## B0238.11, HMG box domain-containing protein, Caenorhabditis elegans

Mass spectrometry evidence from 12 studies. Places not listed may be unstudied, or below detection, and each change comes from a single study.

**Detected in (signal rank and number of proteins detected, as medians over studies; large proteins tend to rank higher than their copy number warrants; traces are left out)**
• gonad — rank 980 of 2500 (1 study)
• young adult — rank 1500 of 5200 (2 studies, 1400 to 1600)
• whole animal — rank 1600 of 6000 (1 study)
• whole organism — rank 1900 of 4100 (2 studies, 1900 to 2000)
• whole body — rank 2300 of 4900 (2 studies, 2200 to 2400)

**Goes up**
• single whole adult Caenorhabditis elegans worms; adult day 10 vs adult day 1: 2.2-fold (n=10)
• single whole adult Caenorhabditis elegans worms; adult day 10 vs adult day 5: 2.8-fold (n=10)
• whole L1 larvae of Caenorhabditis elegans (wild type N2); UV-B (60 mJ/cm2, 6 h) vs mock treatment: 1.5-fold (n=5)
• whole L1 larvae of Caenorhabditis elegans lin-52(n771) mutants; UV-B (60 mJ/cm2, 6 h) vs mock treatment: 1.6-fold (n=5)
• whole 4-day-old adult Caenorhabditis elegans EG1285 unc-47p::GFP GABAergic reporter worms; 200 µg/mL silica nanoparticles vs water mock control: 1.7-fold (n=6)

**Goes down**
• whole adult C. elegans worms; daf-2(e1370) vs wild type, both at day 15 of adulthood: 1.7-fold (n=4)

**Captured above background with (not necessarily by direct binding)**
• TurboID proximity-labelling pull-downs from adult Caenorhabditis elegans; TurboID::PRG-1 pull-down vs TurboID::PIE-1 3'UTR control: 2.3-fold (n=3)

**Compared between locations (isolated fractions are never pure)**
• Caenorhabditis elegans; gonad vs intestine, tissue pooled from five worms: 18-fold higher (n=4)